**Dpf1, Zinc finger protein neuro-d4, Mus musculus**

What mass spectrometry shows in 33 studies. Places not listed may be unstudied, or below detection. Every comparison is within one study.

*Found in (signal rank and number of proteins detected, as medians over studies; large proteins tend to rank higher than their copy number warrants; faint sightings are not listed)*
* cortical neurons (Mus musculus with West Nile virus): no. 1500 of 4800 (1 study)
* forebrain excitatory neurons: no. 1600 of 4700 (1 study)
* embryonic cerebral cortex: no. 2500 of 6200 (2 studies, 2200 to 2900)
* cortical neurons: no. 2800 of 6200 (4 studies, 1700 to 3700)
* retina: no. 2400 of 4500 (3 studies, 830 to 3000)
* primary neurons: no. 3500 of 9200 (1 study)
* neocortex: no. 3100 of 5100 (1 study)
* neuroblastoma tumor: no. 4200 of 8200 (2 studies, 4000 to 4400)
* striatum: no. 4500 of 8800 (1 study)
* cerebral cortex: no. 4500 of 7500 (2 studies, 4300 to 4800)
* hippocampal neurons: no. 4800 of 8000 (1 study)
* hippocampus: no. 4800 of 7700 (3 studies, 4400 to 5200)
* IMG microglial cells: no. 4800 of 7300 (1 study)
* spinal cord stem cell cultures: no. 4900 of 7700 (1 study)
* brain: no. 5000 of 7800 (3 studies, 1300 to 6000)
* testis: no. 6000 of 9600 (2 studies, 5600 to 6400)

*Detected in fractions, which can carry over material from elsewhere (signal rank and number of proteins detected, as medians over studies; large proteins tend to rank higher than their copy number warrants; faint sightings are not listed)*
* hippocampus, cytosol: no. 2200 of 7800 (1 study)
* hippocampus, synaptosomes: no. 2400 of 8100 (1 study)

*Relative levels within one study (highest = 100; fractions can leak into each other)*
* fractions of neural stem cells: nucleus 100, whole 27, cytosol 17

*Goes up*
* neocortex lysate of CD-1 mice; E15.5 vs E14: 2× (n=3)

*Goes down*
* brain of C57BL/6J mice; 4 weeks vs 1 week of age: 3.7× (n=9)
* 46C mouse embryonic stem cells; 2i + LIF medium vs serum + LIF medium: 1.7× (n=2)
* sorted male germ cells from mouse testis; zygotene vs leptotene spermatocytes: 1.5× (n=3)
* sorted male germ cells from mouse testis; early pachytene vs zygotene spermatocytes: 2.7× (n=3)

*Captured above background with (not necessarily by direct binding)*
* anti-ARID1A pull-downs from mouse embryonic stem cells vs anti-rabbit IgG pull-downs from mouse embryonic stem cells; anti-ARID1A pull-down vs rabbit IgG control: quantified only in ARID1A IP (n=3)

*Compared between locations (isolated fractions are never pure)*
* mouse neural stem cells; nucleus vs whole cell input: 3.7× higher (n=4)
* mouse neural stem cells; nucleus vs cytosol: 5.8× higher (n=4)